Title: Integrator complex subunit 10 (ints10), Danio rerio

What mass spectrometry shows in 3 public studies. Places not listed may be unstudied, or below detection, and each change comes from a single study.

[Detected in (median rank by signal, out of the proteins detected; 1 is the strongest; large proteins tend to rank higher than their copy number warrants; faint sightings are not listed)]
* embryo [#1000 of 7700 (1 study)]
* liver [#1600 of 5200 (1 study)]
* retina [#850 of 1300 (1 study)]